# Proteome of big extracellular vesicles released by mouse 4T1 breast cancer cells (1 to 309 of 618)

Big extracellular vesicles (larger than about 200 nm, often called microvesicles) were collected from the culture medium of mouse 4T1 cells and analysed by label-free mass spectrometry. 4T1 is a mouse model of aggressive triple-negative breast cancer that forms tumours in immunocompetent mice. The cells carried PalmGRET, a palmitoylated luminescent-fluorescent reporter used to track vesicles in the body.

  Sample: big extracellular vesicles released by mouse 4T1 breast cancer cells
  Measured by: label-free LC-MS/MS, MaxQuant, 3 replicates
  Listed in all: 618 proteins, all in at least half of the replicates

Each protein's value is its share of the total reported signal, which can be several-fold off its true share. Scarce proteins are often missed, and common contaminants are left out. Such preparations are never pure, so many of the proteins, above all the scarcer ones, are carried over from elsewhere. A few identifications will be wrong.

rank,gene name,accession,name,amount (%),annotated in
1,Actg1,P63260,"Actin, cytoplasmic 2",22,cytoplasm and cytoskeleton
2,Mfge8,P21956,Lactadherin,5,membrane and secreted
3,Kif23,E9Q5G3,Kinesin-like protein KIF23,3.6,nucleus and cytoplasm
4,Eef1a1,P10126,Elongation factor 1-alpha 1,2.8,cytoplasm and nucleus
5,Racgap1,Q9WVM1,Rac GTPase-activating protein 1,2.1,nucleus and cytoplasm
6,Hspa8,P63017,Heat shock cognate 71 kDa protein,2,cytoplasm and melanosome
7,Atp1a1,Q8VDN2,Sodium/potassium-transporting ATPase subunit alpha-1,2,cell membrane and basolateral cell membrane
8,Anxa2,P07356,Annexin A2,1.9,secreted and extracellular space
9,Tuba1b,P05213,Tubulin alpha-1B chain,1.8,cytoplasm and cytoskeleton
10,Msn,P26041,Moesin,1.7,cell membrane and cytoplasm
11,Itga3,Q62470,Integrin alpha-3,1.5,cell membrane and cell projection
12,Slc25a4,P48962,ADP/ATP translocase 1,1.4,mitochondrion and membrane
13,Tubb4b/Tubb4a,P68372,Tubulin beta-4B chain,1.3,cytoplasm and cytoskeleton
14,Hsp90ab1,P11499,Heat shock protein HSP 90-beta,1.3,cytoplasm and melanosome
15,Itgb1,P09055,Integrin beta-1,1.3,cell membrane and cell projection
16,Hspd1,P63038,"60 kDa heat shock protein, mitochondrial",1.2,mitochondrion
17,Atp5f1a,Q03265,"ATP synthase F(1) complex subunit alpha, mitochondrial",1.1,mitochondrion and cell membrane
18,Gapdh,P16858,Glyceraldehyde-3-phosphate dehydrogenase,0.98,cytoplasm and cytosol
19,Pkm,P52480,Pyruvate kinase PKM,0.96,cytoplasm and nucleus
20,Iqgap1,Q9JKF1,Ras GTPase-activating-like protein IQGAP1,0.89,cell membrane and nucleus
21,Gnai2,P08752,Guanine nucleotide-binding protein G(i) subunit alpha-2,0.87,cytoplasm and cytoskeleton
22,Actn4,P57780,Alpha-actinin-4,0.86,nucleus and cytoplasm
23,Anxa5,P48036,Annexin A5,0.84,
24,Eno1,P17182,Alpha-enolase,0.76,cytoplasm and cell membrane
25,Flna,Q8BTM8,Filamin-A,0.75,cytoplasm and cell cortex
26,Hspa5,P20029,Endoplasmic reticulum chaperone BiP,0.73,endoplasmic reticulum and melanosome
27,Slc25a5,P51881,ADP/ATP translocase 2,0.72,mitochondrion and membrane
28,Eef2,P58252,Elongation factor 2,0.71,cytoplasm and nucleus
29,Gnb2,P62880,Guanine nucleotide-binding protein G(I)/G(S)/G(T) subunit beta-2,0.7,cytoplasm and perinuclear region
30,Hspa9,P38647,"Stress-70 protein, mitochondrial",0.65,mitochondrion and nucleus
31,Atp5f1b,P56480,"ATP synthase F(1) complex catalytic subunit beta, mitochondrial",0.6,mitochondrion
32,Myo1c,Q9WTI7,Unconventional myosin-Ic,0.56,cytoplasm and nucleus
33,Cit,P49025,Citron Rho-interacting kinase,0.55,cytoplasm
34,Slc25a3,Q8VEM8,Solute carrier family 25 member 3,0.53,mitochondrion
35,Ywhaz,P63101,14-3-3 protein zeta/delta,0.51,cytoplasm and melanosome
36,Tubb5,P99024,Tubulin beta-5 chain,0.49,cytoplasm and cytoskeleton
37,Ldha,P06151,L-lactate dehydrogenase A chain,0.48,cytoplasm
38,Anxa1,P10107,Annexin A1,0.46,nucleus and cytoplasm
39,Slc3a2,P10852,Amino acid transporter heavy chain SLC3A2,0.46,apical cell membrane and cell membrane
40,Actn1,Q7TPR4,Alpha-actinin-1,0.44,cytoplasm and cytoskeleton
41,Anxa3,O35639,Annexin A3,0.41,
42,Myof,Q69ZN7,Myoferlin,0.4,cell membrane and nucleus
43,Ehd1,Q9WVK4,EH domain-containing protein 1,0.39,recycling endosome membrane and early endosome membrane
44,Aldh2,P47738,"Aldehyde dehydrogenase, mitochondrial",0.38,mitochondrion
45,Pdcd6ip,Q9WU78,Programmed cell death 6-interacting protein,0.37,cytoplasm and cytosol
46,Cep55,Q8BT07,Centrosomal protein of 55 kDa,0.36,cytoplasm and cytoskeleton
47,Phb2,O35129,Prohibitin-2,0.35,mitochondrion and cytoplasm
48,Bsg,P18572,Basigin,0.34,cell membrane and photoreceptor inner segment
49,Clic1,Q9Z1Q5,Chloride intracellular channel protein 1,0.34,nucleus and cytoplasm
50,Ppia,P17742,Peptidyl-prolyl cis-trans isomerase A,0.34,cytoplasm and secreted
51,Kif14,L0N7N1,Kinesin-like protein KIF14,0.33,nucleus and cytoplasm
52,Cfl1,P18760,Cofilin-1,0.33,nucleus and cytoplasm
53,Acsl4,Q9QUJ7,Long-chain-fatty-acid--CoA ligase 4,0.32,mitochondrion and peroxisome
54,Htra1,Q9R118,Serine protease HTRA1,0.3,cell membrane and secreted
55,Dync1h1,Q9JHU4,Cytoplasmic dynein 1 heavy chain 1,0.3,cytoplasm and cytoskeleton
56,Slc16a1,P53986,Monocarboxylate transporter 1,0.3,cell membrane and basolateral cell membrane
57,Vdac2,Q60930,Non-selective voltage-gated ion channel VDAC2,0.29,mitochondrion and membrane
58,Vdac1,Q60932,Non-selective voltage-gated ion channel VDAC1,0.28,mitochondrion and cell membrane
59,Eif4a1,P60843,Eukaryotic initiation factor 4A-I,0.28,cytoplasm and perinuclear region
60,Myo1b,P46735,Unconventional myosin-Ib,0.27,
61,Ctnna1,P26231,Catenin alpha-1,0.27,cytoplasm and cytoskeleton
62,Wdr1,O88342,WD repeat-containing protein 1,0.25,cytoplasm and cytoskeleton
63,Itgb6,Q9Z0T9,Integrin beta-6,0.23,cell membrane and cell junction
64,Shmt2,Q9CZN7,"Serine hydroxymethyltransferase, mitochondrial",0.23,mitochondrion and cytoplasm
65,Phb1,P67778,Prohibitin 1,0.22,mitochondrion and nucleus
66,Gnas,Q6R0H7,Guanine nucleotide-binding protein G(s) subunit alpha isoforms XLas,0.22,cell membrane and apical cell membrane
67,Hsp90b1,P08113,Endoplasmin,0.22,endoplasmic reticulum and sarcoplasmic reticulum lumen
68,Mdh2,P08249,"Malate dehydrogenase, mitochondrial",0.21,mitochondrion
69,Cd9,P40240,CD9 antigen,0.21,cell membrane and membrane
70,Aldoa,P05064,Fructose-bisphosphate aldolase A,0.21,cytoplasm and myofibril
71,Tfrc,Q62351,Transferrin receptor protein 1,0.21,cell membrane and melanosome
72,Prc1,Q99K43,Protein regulator of cytokinesis 1,0.2,nucleus and cytoplasm
73,Fasn,P19096,Fatty acid synthase,0.2,cytoplasm and melanosome
74,Rps27a/Uba52/Ubb/…,P62983,Ubiquitin-ribosomal protein eS31 fusion protein,0.19,cytoplasm and nucleus
75,Cs,Q9CZU6,"Citrate synthase, mitochondrial",0.19,mitochondrion
76,Atp1b3,P97370,Sodium/potassium-transporting ATPase subunit beta-3,0.19,apical cell membrane and basolateral cell membrane
77,Eef1g,Q9D8N0,Elongation factor 1-gamma,0.18,
78,Pgk1,P09411,Phosphoglycerate kinase 1,0.18,cytoplasm and cytosol
79,Rac1/Rac2,P63001,Ras-related C3 botulinum toxin substrate 1,0.18,cell membrane and melanosome
80,Ctnnd1,P30999,Catenin delta-1,0.18,cell junction and adherens junction
81,Phgdh,Q61753,D-3-phosphoglycerate dehydrogenase,0.18,
82,Itgb4,A2A863,Integrin beta-4,0.18,cell membrane and cell junction
83,Ezr,P26040,Ezrin,0.18,apical cell membrane and cell projection
84,Nt5e,Q61503,5'-nucleotidase,0.17,cell membrane
85,Arpc1b,Q9WV32,Actin-related protein 2/3 complex subunit 1B,0.17,cytoplasm and cytoskeleton
86,Hsp90aa1,P07901,Heat shock protein HSP 90-alpha,0.16,nucleus and cytoplasm
87,Itga6,Q61739,Integrin alpha-6,0.16,cell membrane
88,Lgals1,P16045,Galectin-1,0.16,secreted and extracellular space
89,Pls3,Q99K51,Plastin-3,0.16,cytoplasm
90,Gnb1,P62874,Guanine nucleotide-binding protein G(I)/G(S)/G(T) subunit beta-1,0.16,
91,Ehd4,Q9EQP2,EH domain-containing protein 4,0.16,early endosome membrane and recycling endosome membrane
92,Myh9,Q8VDD5,Myosin-9,0.16,cytoplasm and cytoskeleton
93,Vdac3,Q60931,Non-selective voltage-gated ion channel VDAC3,0.16,mitochondrion and membrane
94,Pdia3,P27773,Protein disulfide-isomerase A3,0.15,endoplasmic reticulum and melanosome
95,Cltc,Q68FD5,Clathrin heavy chain 1,0.15,cytoplasmic vesicle membrane and membrane
96,Fscn1,Q61553,Fascin,0.15,cytoplasm and cytosol
97,Idh2,P54071,"Isocitrate dehydrogenase [NADP], mitochondrial",0.15,mitochondrion
98,Fv4,P11370,Retrovirus-related Env polyprotein from Fv-4 locus,0.14,
99,Atp2b1,G5E829,Plasma membrane calcium-transporting ATPase 1,0.14,cell membrane and basolateral cell membrane
100,Slc2a1,P17809,"Solute carrier family 2, facilitated glucose transporter member 1",0.14,cell membrane and photoreceptor inner segment
101,Arpc4,P59999,Actin-related protein 2/3 complex subunit 4,0.14,cytoplasm and cytoskeleton
102,H4c1,P62806,Histone H4,0.14,nucleus and chromosome
103,Rpl4,Q9D8E6,Large ribosomal subunit protein uL4,0.13,cytoplasm
104,Ctnnb1,Q02248,Catenin beta-1,0.13,cytoplasm and nucleus
105,Kpnb1,P70168,Importin subunit beta-1,0.13,cytoplasm and nucleus
106,Rpl6,P47911,Large ribosomal subunit protein eL6,0.13,cytoplasm and cytosol
107,Rap1b,Q99JI6,Ras-related protein Rap-1b,0.13,cell membrane and cytoplasm
108,Rps2,P25444,Small ribosomal subunit protein uS5,0.13,cytoplasm and nucleus
109,Rps3a,P97351,Small ribosomal subunit protein eS1,0.13,cytoplasm and nucleus
110,Tln1,P26039,Talin-1,0.12,cell projection and ruffle membrane
111,Uqcrc2,Q9DB77,"Cytochrome b-c1 complex subunit 2, mitochondrial",0.12,mitochondrion
112,Krt18,P05784,"Keratin, type I cytoskeletal 18",0.12,nucleus and cytoplasm
113,Cdc42,P60766,Cell division control protein 42 homolog,0.12,cell membrane and midbody
114,Slc5a3,Q9JKZ2,Sodium/myo-inositol cotransporter,0.12,apical cell membrane and basolateral cell membrane
115,Rack1,P68040,Small ribosomal subunit protein RACK1,0.11,cell membrane and cytoplasm
116,Ap2a2/Ap2a1,P17427,AP-2 complex subunit alpha-2,0.11,cell membrane and membrane
117,Actr3,Q99JY9,Actin-related protein 3,0.11,cytoplasm and cytoskeleton
118,Itga2,Q62469,Integrin alpha-2,0.11,membrane
119,Prdx1,P35700,Peroxiredoxin-1,0.11,cytoplasm
120,Rps3,P62908,Small ribosomal subunit protein uS3,0.11,cytoplasm and nucleus
121,Ywhae,P62259,14-3-3 protein epsilon,0.11,nucleus and cytoplasm
122,Tpi1,P17751,Triosephosphate isomerase,0.11,cytoplasm
123,Rps4x,P62702,Small ribosomal subunit protein eS4,0.11,cytoplasm and nucleus
124,Kif4,P33174,Chromosome-associated kinesin KIF4,0.1,nucleus and chromosome
125,Epb41l2,O70318,Band 4.1-like protein 2,0.1,cytoplasm and cytoskeleton
126,Gpa33,Q9JKA5,Cell surface A33 antigen,0.099,membrane
127,Shcbp1,Q9Z179,SHC SH2 domain-binding protein 1,0.099,midbody and cytoplasm
128,Anxa6,P14824,Annexin A6,0.099,cytoplasm and melanosome
129,Rpl7a,P12970,Large ribosomal subunit protein eL8,0.098,cytoplasm
130,Atp5po,Q9DB20,"ATP synthase peripheral stalk subunit OSCP, mitochondrial",0.098,mitochondrion
131,Epha2,Q03145,Ephrin type-A receptor 2,0.096,cell membrane and cell projection
132,Arf6,P62331,ADP-ribosylation factor 6,0.095,cytoplasm and cytosol
133,Rps8,P62242,Small ribosomal subunit protein eS8,0.094,cytoplasm and membrane
134,Rhoa,Q9QUI0,Transforming protein RhoA,0.094,cell membrane and cytoplasm
135,Niban2,Q8R1F1,Protein Niban 2,0.093,cytoplasm and cytosol
136,Gnai3,Q9DC51,Guanine nucleotide-binding protein G(i) subunit alpha-3,0.093,cytoplasm and cell membrane
137,Pgam1,Q9DBJ1,Phosphoglycerate mutase 1,0.092,
138,Mtap,Q9CQ65,S-methyl-5'-thioadenosine phosphorylase,0.091,cytoplasm and nucleus
139,Ehd2,Q8BH64,EH domain-containing protein 2,0.091,cell membrane and membrane
140,Myadm,O35682,Myeloid-associated differentiation marker,0.09,membrane
141,Canx,P35564,Calnexin,0.089,endoplasmic reticulum and mitochondrion
142,Slc29a1,Q9JIM1,Equilibrative nucleoside transporter 1,0.089,basolateral cell membrane and apical cell membrane
143,Arf3/Arf1/Arf2,P61205,ADP-ribosylation factor 3,0.088,Golgi and cytoplasm
144,Plscr1,Q9JJ00,Phospholipid scramblase 1,0.087,cell membrane and nucleus
145,Rps9,Q6ZWN5,Small ribosomal subunit protein uS4,0.087,cytoplasm and nucleus
146,Coro1c,Q9WUM4,Coronin-1C,0.087,cell membrane and cell projection
147,Tuba1c/Tuba8,P68373,Tubulin alpha-1C chain,0.086,cytoplasm and cytoskeleton
148,Plxnb2,B2RXS4,Plexin-B2,0.085,cell membrane
149,Ano6,Q6P9J9,Anoctamin-6,0.085,cell membrane
150,Rpn1,Q91YQ5,Dolichyl-diphosphooligosaccharide--protein glycosyltransferase subunit 1,0.085,endoplasmic reticulum
151,S100a6,P14069,Protein S100-A6,0.084,nucleus and cytoplasm
152,Tufm,Q8BFR5,"Elongation factor Tu, mitochondrial",0.083,mitochondrion
153,Cyfip1,Q7TMB8,Cytoplasmic FMR1-interacting protein 1,0.082,cytoplasm and perinuclear region
154,Krt8,P11679,"Keratin, type II cytoskeletal 8",0.081,cytoplasm and nucleus
155,Rpsa,P14206,Small ribosomal subunit protein uS2,0.081,cell membrane and cytoplasm
156,Slc12a2,P55012,Solute carrier family 12 member 2,0.081,basolateral cell membrane
157,Cct3,P80318,T-complex protein 1 subunit gamma,0.08,cytoplasm
158,Farp1,F8VPU2,"FERM, ARHGEF and pleckstrin domain-containing protein 1",0.079,cell membrane and synapse
159,Basp1,Q91XV3,Brain acid soluble protein 1,0.078,cell membrane and cell projection
160,Aco2,Q99KI0,"Aconitate hydratase, mitochondrial",0.078,mitochondrion
161,Slc1a5,P51912,Neutral amino acid transporter B(0),0.077,cell membrane and melanosome
162,Dlst,Q9D2G2,"Dihydrolipoyllysine-residue succinyltransferase component of 2-oxoglutarate dehydrogenase complex, mitochondrial",0.076,mitochondrion and nucleus
163,Hadha,Q8BMS1,"Trifunctional enzyme subunit alpha, mitochondrial",0.076,mitochondrion
164,Ywhah,P68510,14-3-3 protein eta,0.075,cytoplasm
165,Got2,P05202,"Aspartate aminotransferase, mitochondrial",0.074,mitochondrion and cell membrane
166,Rtn4,Q99P72,Reticulon-4,0.073,endoplasmic reticulum and cell membrane
167,Actr2,P61161,Actin-related protein 2,0.073,cytoplasm and cytoskeleton
168,Nme2,Q01768,Nucleoside diphosphate kinase B,0.072,cytoplasm and cell projection
169,Slc7a5,Q9Z127,Large neutral amino acids transporter small subunit 1,0.072,apical cell membrane and cell membrane
170,Sdha,Q8K2B3,"Succinate dehydrogenase [ubiquinone] flavoprotein subunit, mitochondrial",0.072,mitochondrion
171,Vat1,Q62465,Synaptic vesicle membrane protein VAT-1 homolog,0.072,cytoplasm and mitochondrion
172,Tcp1,P11983,T-complex protein 1 subunit alpha,0.071,cytoplasm and cytosol
173,Rps11,P62281,Small ribosomal subunit protein uS17,0.069,cytoplasm and nucleus
174,Cct2,P80314,T-complex protein 1 subunit beta,0.068,cytoplasm
175,Dstn,Q9R0P5,Destrin,0.067,
176,Cct4,P80315,T-complex protein 1 subunit delta,0.066,cytoplasm and melanosome
177,Rab1a,P62821,Ras-related protein Rab-1A,0.066,Golgi and endoplasmic reticulum
178,Ywhaq,P68254,14-3-3 protein theta,0.066,cytoplasm
179,Rpl18,P35980,Large ribosomal subunit protein eL18,0.064,cytoplasm and cytosol
180,Ppp1ca,P62137,Serine/threonine-protein phosphatase PP1-alpha catalytic subunit,0.063,cytoplasm and nucleus
181,Gna11,P21278,Guanine nucleotide-binding protein subunit alpha-11,0.063,cell membrane and cytoplasm
182,Anxa4,P97429,Annexin A4,0.062,zymogen granule membrane
183,Ddost,O54734,Dolichyl-diphosphooligosaccharide--protein glycosyltransferase 48 kDa subunit,0.062,endoplasmic reticulum
184,Ptgfrn,Q9WV91,Prostaglandin F2 receptor negative regulator,0.062,endoplasmic reticulum and Golgi
185,Rpl18a,P62717,Large ribosomal subunit protein eL20,0.061,cytoplasm
186,Cd44,P15379,CD44 antigen,0.061,cell membrane and cell projection
187,Uqcrc1,Q9CZ13,"Cytochrome b-c1 complex subunit 1, mitochondrial",0.061,mitochondrion
188,Atic,Q9CWJ9,Bifunctional purine biosynthesis protein ATIC,0.061,cytoplasm and cytosol
189,Fn1,P11276,Fibronectin,0.061,secreted and extracellular space
190,Gja1,P23242,Gap junction alpha-1 protein,0.061,cell membrane and cell junction
191,Sdcbp,O08992,Syntenin-1,0.06,cell junction and focal adhesion
192,Rpl14,Q9CR57,Large ribosomal subunit protein eL14,0.06,cytoplasm
193,Anxa11,P97384,Annexin A11,0.06,cytoplasm and melanosome
194,Rpl7,P14148,Large ribosomal subunit protein uL30,0.06,cytoplasm
195,Cct8,P42932,T-complex protein 1 subunit theta,0.06,cytoplasm and cytoskeleton
196,Ywhag,P61982,14-3-3 protein gamma,0.059,cytoplasm and cytosol
197,Idh3a,Q9D6R2,"Isocitrate dehydrogenase [NAD] subunit alpha, mitochondrial",0.058,mitochondrion
198,Rps16,P14131,Small ribosomal subunit protein uS9,0.057,cytoplasm and nucleus
199,H2-D1,P01900,"H-2 class I histocompatibility antigen, D-D alpha chain",0.057,membrane
200,Ralb,Q9JIW9,Ras-related protein Ral-B,0.056,cell membrane and midbody
201,Cdk1,P11440,Cyclin-dependent kinase 1,0.055,nucleus and cytoplasm
202,Atp5f1c,Q91VR2,"ATP synthase F(1) complex subunit gamma, mitochondrial",0.055,mitochondrion
203,Rab7a,P51150,Ras-related protein Rab-7a,0.054,cytoplasmic vesicle and phagosome membrane
204,Rasa3,Q60790,Ras GTPase-activating protein 3,0.054,
205,Rpl3,P27659,Large ribosomal subunit protein uL3,0.054,nucleus and nucleolus
206,Mthfd1l,Q3V3R1,"Monofunctional C1-tetrahydrofolate synthase, mitochondrial",0.053,mitochondrion
207,Rps13,P62301,Small ribosomal subunit protein uS15,0.052,cytoplasm and nucleus
208,Rab2a/Rab2b,P53994,Ras-related protein Rab-2A,0.052,endoplasmic reticulum and melanosome
209,Atp5pb,Q9CQQ7,"ATP synthase peripheral stalk subunit b, mitochondrial",0.052,mitochondrion
210,Rab5c,P35278,Ras-related protein Rab-5C,0.052,cell membrane and early endosome membrane
211,Rpn2,Q9DBG6,Dolichyl-diphosphooligosaccharide--protein glycosyltransferase subunit 2,0.052,endoplasmic reticulum
212,Anxa7,Q07076,Annexin A7,0.051,
213,Pabpc1,P29341,Polyadenylate-binding protein 1,0.051,cytoplasm and stress granule
214,Rpl13a,P19253,Large ribosomal subunit protein uL13,0.049,cytoplasm
215,Tm4sf1,Q64302,Transmembrane 4 L6 family member 1,0.049,membrane
216,Glud1,P26443,"Glutamate dehydrogenase 1, mitochondrial",0.049,mitochondrion and endoplasmic reticulum
217,Ddx3x/D1Pas1,Q62167,ATP-dependent RNA helicase DDX3X,0.048,cell membrane and nucleus
218,Rplp0,P14869,Large ribosomal subunit protein uL10,0.048,nucleus and cytoplasm
219,Pfn1,P62962,Profilin-1,0.048,cytoplasm and cytoskeleton
220,Arpc2,Q9CVB6,Actin-related protein 2/3 complex subunit 2,0.047,cytoplasm and cytoskeleton
221,Rras2,P62071,Ras-related protein R-Ras2,0.047,cell membrane and Golgi
222,Prdx4,O08807,Peroxiredoxin-4,0.047,cytoplasm and endoplasmic reticulum
223,Pcbp1,P60335,Poly(rC)-binding protein 1,0.046,nucleus and cytoplasm
224,Rdx,P26043,Radixin,0.046,cell membrane and cytoplasm
225,Ywhab,Q9CQV8,14-3-3 protein beta/alpha,0.046,cytoplasm and melanosome
226,Cct6a,P80317,T-complex protein 1 subunit zeta,0.045,cytoplasm
227,Ran,P62827,GTP-binding nuclear protein Ran,0.045,nucleus and cytoplasm
228,Rpl13,P47963,Large ribosomal subunit protein eL13,0.045,cytoplasm
229,Lrpprc,Q6PB66,"Leucine-rich PPR motif-containing protein, mitochondrial",0.044,mitochondrion and nucleus
230,Rab6b/Rab6a,P61294,Ras-related protein Rab-6B,0.043,Golgi and endoplasmic reticulum
231,Trank1,Q8BV79,TPR and ankyrin repeat-containing protein 1,0.042,
232,Rab11b/Rab11a,P46638,Ras-related protein Rab-11B,0.042,recycling endosome membrane and cytoplasmic vesicle
233,Rpl8,P62918,Large ribosomal subunit protein uL2,0.042,cytoplasm
234,Cap1,P40124,Adenylyl cyclase-associated protein 1,0.042,cell membrane
235,Cct5,P80316,T-complex protein 1 subunit epsilon,0.042,cytoplasm and cytoskeleton
236,Nras,P08556,GTPase NRas,0.042,cell membrane and Golgi
237,Uba1,Q02053,Ubiquitin-like modifier-activating enzyme 1,0.042,cytoplasm and mitochondrion
238,Dlat,Q8BMF4,"Dihydrolipoyllysine-residue acetyltransferase component of pyruvate dehydrogenase complex, mitochondrial",0.041,mitochondrion
239,Vars1,Q9Z1Q9,Valine--tRNA ligase,0.041,
240,Ganab,Q8BHN3,Neutral alpha-glucosidase AB,0.04,endoplasmic reticulum and Golgi
241,Rpl10/Rpl10l,Q6ZWV3,Large ribosomal subunit protein uL16,0.04,cytoplasm
242,Sptbn1,Q62261,"Spectrin beta chain, non-erythrocytic 1",0.039,cytoplasm and cytoskeleton
243,Alcam,Q61490,CD166 antigen,0.039,cell membrane and cell projection
244,Serpinh1,P19324,Serpin H1,0.039,endoplasmic reticulum
245,Src,P05480,Proto-oncogene tyrosine-protein kinase Src,0.038,cell membrane and mitochondrion
246,Stom,P54116,Stomatin,0.038,cell membrane and cytoplasm
247,Plscr3,Q9JIZ9,Phospholipid scramblase 3,0.038,mitochondrion and nucleus
248,Nckap1,P28660,Nck-associated protein 1,0.037,cell membrane and cell projection
249,Ncstn,P57716,Nicastrin,0.037,membrane and cytoplasmic vesicle membrane
250,P4hb,P09103,Protein disulfide-isomerase,0.037,endoplasmic reticulum and melanosome
251,Acat1,Q8QZT1,"Acetyl-CoA acetyltransferase, mitochondrial",0.036,mitochondrion
252,Dld,O08749,"Dihydrolipoyl dehydrogenase, mitochondrial",0.036,mitochondrion and nucleus
253,Vim,P20152,Vimentin,0.036,cytoplasm and cytoskeleton
254,Cyc1,Q9D0M3,"Cytochrome c1, heme protein, mitochondrial",0.036,mitochondrion
255,Rab10,P61027,Ras-related protein Rab-10,0.035,cytoplasmic vesicle membrane and Golgi
256,Ptgs2,Q05769,Prostaglandin G/H synthase 2,0.035,microsome membrane and endoplasmic reticulum
257,Atp2a2,O55143,Sarcoplasmic/endoplasmic reticulum calcium ATPase 2,0.035,endoplasmic reticulum and sarcoplasmic reticulum membrane
258,Mtch2,Q791V5,Mitochondrial carrier homolog 2,0.034,mitochondrion
259,Gstp1/Gstp2,P19157,Glutathione S-transferase P 1,0.034,cytoplasm and mitochondrion
260,Cad,B2RQC6,Multifunctional protein CAD,0.034,cytoplasm and nucleus
261,Kpna2,P52293,Importin subunit alpha-1,0.034,cytoplasm and nucleus
262,Acadl,P51174,"Long-chain specific acyl-CoA dehydrogenase, mitochondrial",0.034,mitochondrion
263,Cct7,P80313,T-complex protein 1 subunit eta,0.033,cytoplasm
264,Aprt,P08030,Adenine phosphoribosyltransferase,0.033,cytoplasm
265,Rpl5,P47962,Large ribosomal subunit protein uL18,0.033,cytoplasm and nucleus
266,Ahcy,P50247,Adenosylhomocysteinase,0.033,cytoplasm and melanosome
267,Septin2,P42208,Septin-2,0.032,cytoplasm and cytoskeleton
268,Rps5,P97461,Small ribosomal subunit protein uS7,0.032,cytoplasm and nucleus
269,Abcb1b/Abcb1a,P06795,ATP-dependent translocase ABCB1,0.032,cell membrane and apical cell membrane
270,S100a11,P50543,Protein S100-A11,0.032,cytoplasm and nucleus
271,Sec61a1/Sec61a2,P61620,Protein transport protein Sec61 subunit alpha isoform 1,0.032,endoplasmic reticulum
272,Plp2,Q9R1Q7,Proteolipid protein 2,0.031,membrane
273,Arf4,P61750,ADP-ribosylation factor 4,0.031,Golgi and membrane
274,Vcp,Q01853,Transitional endoplasmic reticulum ATPase,0.031,cytoplasm and cytosol
275,Rpl11,Q9CXW4,Large ribosomal subunit protein uL5,0.031,nucleus and nucleolus
276,Cox4i1,P19783,"Cytochrome c oxidase subunit 4 isoform 1, mitochondrial",0.031,mitochondrion
277,Pdia6,Q922R8,Protein disulfide-isomerase A6,0.031,endoplasmic reticulum and cell membrane
278,S100a10,P08207,Protein S100-A10,0.031,
279,Rab35,Q6PHN9,Ras-related protein Rab-35,0.031,cell membrane and membrane
280,Gsn,P13020,Gelsolin,0.031,cytoplasm and cytoskeleton
281,Marcks,P26645,Myristoylated alanine-rich C-kinase substrate,0.03,cell membrane and cytoplasm
282,Flnb,Q80X90,Filamin-B,0.03,cytoplasm and cell cortex
283,Cd63,P41731,CD63 antigen,0.03,cell membrane and lysosome
284,Ptk7,Q8BKG3,Inactive tyrosine-protein kinase 7,0.029,membrane and cell junction
285,Nedd4,P46935,E3 ubiquitin-protein ligase NEDD4,0.029,cytoplasm and nucleus
286,Aldh18a1,Q9Z110,Delta-1-pyrroline-5-carboxylate synthase,0.029,mitochondrion
287,Rps18,P62270,Small ribosomal subunit protein uS13,0.029,cytoplasm
288,Atp1b1,P14094,Sodium/potassium-transporting ATPase subunit beta-1,0.029,cell membrane and apical cell membrane
289,Llgl1,Q80Y17,Lethal(2) giant larvae protein homolog 1,0.029,early endosome membrane and Golgi
290,Pdha1,P35486,"Pyruvate dehydrogenase E1 component subunit alpha, somatic form, mitochondrial",0.029,mitochondrion
291,Erlin2/Erlin1,Q8BFZ9,Erlin-2,0.029,endoplasmic reticulum
292,Slc25a24,Q8BMD8,Mitochondrial adenyl nucleotide antiporter SLC25A24,0.028,mitochondrion
293,Hsd17b10,O08756,3-hydroxyacyl-CoA dehydrogenase type-2,0.028,mitochondrion
294,Dpysl2,O08553,Dihydropyrimidinase-related protein 2,0.028,cytoplasm and cytosol
295,Esd,Q9R0P3,S-formylglutathione hydrolase,0.028,cytoplasm and cytoplasmic vesicle
296,Arpc3,Q9JM76,Actin-related protein 2/3 complex subunit 3,0.027,cytoplasm and cytoskeleton
297,Rpl30,P62889,Large ribosomal subunit protein eL30,0.027,cytoplasm
298,Lsr,Q99KG5,Lipolysis-stimulated lipoprotein receptor,0.027,cell membrane and cell junction
299,Impdh2,P24547,Inosine-5'-monophosphate dehydrogenase 2,0.027,cytoplasm and nucleus
300,Arhgdia,Q99PT1,Rho GDP-dissociation inhibitor 1,0.027,cytoplasm
301,Psat1,Q99K85,Phosphoserine aminotransferase,0.027,
302,Nptn,P97300,Neuroplastin,0.027,cell membrane and postsynaptic density
303,Gdi2,Q61598,Rab GDP dissociation inhibitor beta,0.026,cytoplasm and membrane
304,S100a4,P07091,Protein S100-A4,0.026,secreted and nucleus
305,Rpl15,Q9CZM2,Large ribosomal subunit protein eL15,0.026,cytoplasm
306,Ankle1,A8VU90,Ankyrin repeat and LEM domain-containing protein 1,0.026,cytoplasm and nucleus
307,Rpl27,P61358,Large ribosomal subunit protein eL27,0.026,cytoplasm and cytosol
308,Hsd17b12,O70503,Very-long-chain 3-oxoacyl-CoA reductase,0.026,endoplasmic reticulum
309,Rnh1,Q91VI7,Ribonuclease inhibitor,0.025,cytoplasm and nucleus

Alongside actin, annexins, integrins and lactadherin, the list holds the cytokinesis machinery of the midbody (KIF23, RACGAP1, citron kinase, KIF14, CEP55). This fits the shedding of midbody remnants as large vesicles. Mitochondrial inner-membrane and matrix proteins such as ADP/ATP translocases, ATP synthase subunits and HSP60 are also prominent, a sign of the larger cytoplasmic cargo that big vesicles can carry.